CAM6 (Calmodulin-6), Arabidopsis thaliana [Q03509]

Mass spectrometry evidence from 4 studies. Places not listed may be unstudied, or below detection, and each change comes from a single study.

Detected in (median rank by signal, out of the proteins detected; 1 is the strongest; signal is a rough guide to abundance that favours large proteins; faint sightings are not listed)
  mature pollen: #50 of 3700 (1 study)

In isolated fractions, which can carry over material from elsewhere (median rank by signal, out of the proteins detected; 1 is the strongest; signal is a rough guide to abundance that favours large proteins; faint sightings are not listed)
  seedling, culture medium: #27 of 140 (1 study)

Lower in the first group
  G. diazotrophicus PAL5 volatiles (21 days) vs no volatiles, in roots of Arabidopsis thaliana seedlings: quantified only in control (n=3)

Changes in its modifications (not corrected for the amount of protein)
  K87 ubiquitination (K-ε-GG) (Q03509): dexamethasone (10 µM, 6 h, VND7 induction) vs mock, in VND7-VP16-GR line, in 10-day-old Arabidopsis thaliana seedlings: 1.6-fold higher (n=4)